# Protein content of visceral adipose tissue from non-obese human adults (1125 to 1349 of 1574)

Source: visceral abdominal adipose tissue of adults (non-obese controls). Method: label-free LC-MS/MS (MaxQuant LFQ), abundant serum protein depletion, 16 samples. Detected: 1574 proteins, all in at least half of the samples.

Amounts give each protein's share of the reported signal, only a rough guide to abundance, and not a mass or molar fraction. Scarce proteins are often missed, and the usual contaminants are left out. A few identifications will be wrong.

| Gene | Share (ppm) | Detected in |
| --- | --- | --- |
| CA4 | 20 | 13/16 |
| ATP6V1B2/ATP6V1B1 | 20 | 15/16 |
| SSBP1 | 20 | 15/16 |
| H1-5 | 20 | 15/16 |
| LAMTOR3 | 20 | 10/16 |
| RPS5 | 20 | 16/16 |
| EML1 | 20 | 13/16 |
| LRRN4 | 20 | 16/16 |
| HNRNPH2 | 20 | 15/16 |
| SLC2A1 | 20 | 12/16 |
| MPI | 20 | 14/16 |
| NDUFV1 | 20 | 16/16 |
| RPL15 | 20 | 16/16 |
| PSMD10 | 20 | 12/16 |
| CPQ | 20 | 15/16 |
| RPL8 | 20 | 10/16 |
| LAMTOR5 | 19 | 12/16 |
| DES | 19 | 13/16 |
| PSMC4 | 19 | 12/16 |
| CYGB | 19 | 11/16 |
| PFDN1 | 19 | 12/16 |
| APOM | 19 | 16/16 |
| UBQLN1 | 19 | 15/16 |
| AIP | 19 | 12/16 |
| EIF5 | 19 | 14/16 |
| ARF4 | 19 | 11/16 |
| COPS5 | 19 | 13/16 |
| TSNAX | 19 | 11/16 |
| SNU13 | 19 | 13/16 |
| BIN1 | 18 | 15/16 |
| CYB5B | 18 | 14/16 |
| SNRPD2 | 18 | 15/16 |
| PDCD6 | 18 | 16/16 |
| NMT1 | 18 | 16/16 |
| TTC38 | 18 | 16/16 |
| RAB10 | 18 | 16/16 |
| FCGRT | 18 | 12/16 |
| ECM1 | 18 | 16/16 |
| CTSL | 18 | 11/16 |
| NHLRC2 | 18 | 14/16 |
| DHX9 | 18 | 14/16 |
| ERO1A | 18 | 15/16 |
| ELAVL1 | 18 | 16/16 |
| CRABP2 | 18 | 16/16 |
| PDCD4 | 18 | 15/16 |
| COX6C | 18 | 11/16 |
| PITPNB | 18 | 12/16 |
| NDUFS6 | 18 | 12/16 |
| ANKFY1 | 17 | 11/16 |
| USO1 | 17 | 16/16 |
| NNT | 17 | 13/16 |
| PSMC1 | 17 | 16/16 |
| C4BPA | 17 | 14/16 |
| DNAJC8 | 17 | 12/16 |
| PSMD8 | 17 | 14/16 |
| UFC1 | 17 | 13/16 |
| S100A9 | 17 | 15/16 |
| SNRPA | 17 | 16/16 |
| DUT | 17 | 16/16 |
| HMGN2 | 17 | 16/16 |
| HP | 17 | 14/16 |
| APOL1 | 17 | 16/16 |
| SETD7 | 17 | 14/16 |
| DPYD | 17 | 15/16 |
| PSMD4 | 17 | 12/16 |
| RPA1 | 17 | 14/16 |
| IMPA1 | 17 | 16/16 |
| PTGIS | 17 | 9/16 |
| LSM6 | 17 | 13/16 |
| NPTN | 17 | 14/16 |
| H2BC21/H2BC11/H2BC3/… | 17 | 12/16 |
| MECP2 | 17 | 14/16 |
| BROX | 17 | 10/16 |
| CTSH | 17 | 13/16 |
| STAT3 | 16 | 12/16 |
| DYNC1LI2 | 16 | 13/16 |
| IMMT | 16 | 15/16 |
| PHYKPL | 16 | 14/16 |
| AK4 | 16 | 14/16 |
| COPZ1 | 16 | 14/16 |
| BHMT | 16 | 9/16 |
| PITHD1 | 16 | 14/16 |
| EWSR1 | 16 | 14/16 |
| RBM8A | 16 | 12/16 |
| F11R | 16 | 15/16 |
| SAFB | 16 | 15/16 |
| LMNB1 | 16 | 15/16 |
| REXO2 | 16 | 12/16 |
| SEPTIN8 | 16 | 14/16 |
| CPB2 | 15 | 15/16 |
| GNAI3 | 15 | 13/16 |
| KGD4 | 15 | 10/16 |
| COPS2 | 15 | 13/16 |
| A2M | 15 | 16/16 |
| PPP1R12A | 15 | 15/16 |
| DFFA | 15 | 14/16 |
| RPL11 | 15 | 16/16 |
| HNRNPUL1 | 15 | 16/16 |
| IGLL5 | 15 | 14/16 |
| OPTN | 15 | 16/16 |
| MCCC2 | 15 | 11/16 |
| CD248 | 15 | 12/16 |
| DARS1 | 15 | 15/16 |
| RUVBL1 | 15 | 14/16 |
| HNRNPAB | 15 | 14/16 |
| PITRM1 | 15 | 11/16 |
| TIMM8A | 15 | 15/16 |
| PECAM1 | 15 | 15/16 |
| SULT1A4/SULT1A3 | 15 | 15/16 |
| RPE | 14 | 16/16 |
| CRAT | 14 | 11/16 |
| RFTN1 | 14 | 16/16 |
| ADSL | 14 | 14/16 |
| MRC1 | 14 | 11/16 |
| CAB39 | 14 | 14/16 |
| BTD | 14 | 16/16 |
| HCLS1 | 14 | 14/16 |
| AEBP1 | 14 | 15/16 |
| CAMK2D | 14 | 15/16 |
| RPS14 | 14 | 15/16 |
| OXSR1 | 14 | 16/16 |
| NPEPL1 | 14 | 13/16 |
| COPB1 | 14 | 11/16 |
| SAE1 | 14 | 13/16 |
| SAA4 | 14 | 15/16 |
| ATP5MG | 14 | 10/16 |
| PTGR2 | 14 | 15/16 |
| DIABLO | 14 | 11/16 |
| HBQ1 | 14 | 14/16 |
| NDUFS3 | 14 | 15/16 |
| PXN | 14 | 14/16 |
| TFAM | 14 | 11/16 |
| RDX | 14 | 15/16 |
| CKMT2 | 14 | 12/16 |
| SARNP | 14 | 14/16 |
| NUDC | 14 | 16/16 |
| MAN2C1 | 14 | 9/16 |
| PLPBP | 14 | 10/16 |
| MFAP5 | 13 | 12/16 |
| ANK2 | 13 | 15/16 |
| TIMM10 | 13 | 16/16 |
| LAMTOR2 | 13 | 11/16 |
| ATP5MF | 13 | 12/16 |
| TNPO1 | 13 | 11/16 |
| CCDC50 | 13 | 14/16 |
| LDHD | 13 | 10/16 |
| EDF1 | 13 | 16/16 |
| RO60 | 13 | 10/16 |
| NAP1L4 | 13 | 11/16 |
| DYNLL1 | 13 | 9/16 |
| ARPC1A | 13 | 12/16 |
| RCN3 | 13 | 12/16 |
| ACOX1 | 13 | 10/16 |
| FKBP9 | 13 | 13/16 |
| GALT | 13 | 15/16 |
| TOM1 | 13 | 11/16 |
| TAX1BP3 | 13 | 14/16 |
| IST1 | 13 | 13/16 |
| HSD17B12 | 13 | 16/16 |
| DHRS11 | 13 | 12/16 |
| LSM4 | 13 | 10/16 |
| NT5C | 13 | 10/16 |
| TIMM13 | 13 | 13/16 |
| CARS1 | 13 | 16/16 |
| PBDC1 | 13 | 11/16 |
| COL1A2 | 12 | 14/16 |
| PDAP1 | 12 | 16/16 |
| NHERF2 | 12 | 16/16 |
| PRCP | 12 | 16/16 |
| SYNPO2 | 12 | 15/16 |
| RPL9 | 12 | 10/16 |
| RCN2 | 12 | 11/16 |
| CPM | 12 | 14/16 |
| FLNC | 12 | 14/16 |
| TUBA4A | 12 | 12/16 |
| SCARB2 | 12 | 12/16 |
| PRPF19 | 12 | 12/16 |
| PDLIM2 | 12 | 14/16 |
| ARPIN | 12 | 12/16 |
| ADIPOQ | 12 | 8/16 |
| SORBS3 | 12 | 13/16 |
| SEC31A | 12 | 10/16 |
| PCNP | 12 | 13/16 |
| RPS8 | 12 | 12/16 |
| NASP | 12 | 15/16 |
| HSP90AB2P | 12 | 9/16 |
| UBE2K | 12 | 14/16 |
| NDUFA5 | 12 | 14/16 |
| GSTM4 | 12 | 13/16 |
| SAMHD1 | 12 | 15/16 |
| SF3B3 | 12 | 12/16 |
| ATP5MK | 12 | 15/16 |
| NDUFA8 | 12 | 16/16 |
| UBA5 | 12 | 15/16 |
| DDX17 | 12 | 12/16 |
| TARDBP | 11 | 14/16 |
| QPRT | 11 | 9/16 |
| S100A8 | 11 | 15/16 |
| IGFALS | 11 | 12/16 |
| TMED10 | 11 | 11/16 |
| PALLD | 11 | 16/16 |
| EIF2S1 | 11 | 11/16 |
| IGFBP6 | 11 | 13/16 |
| PFDN4 | 11 | 9/16 |
| PCOLCE | 11 | 15/16 |
| RPL23A | 11 | 16/16 |
| CSDE1 | 11 | 15/16 |
| PF4 | 11 | 8/16 |
| PPT1 | 11 | 13/16 |
| VASP | 11 | 14/16 |
| MANF | 11 | 10/16 |
| SPARCL1 | 11 | 10/16 |
| SORBS2 | 11 | 14/16 |
| RTCB | 11 | 14/16 |
| PDHX | 11 | 9/16 |
| BZW1 | 11 | 15/16 |
| RUVBL2 | 11 | 12/16 |
| TCEAL3 | 11 | 16/16 |
| EIF4EBP2 | 11 | 14/16 |
| TOMM70 | 11 | 12/16 |
| SYNM | 11 | 10/16 |
| ATE1 | 11 | 11/16 |
| RPL4 | 11 | 11/16 |
| GRN | 11 | 12/16 |
| ENOPH1 | 11 | 12/16 |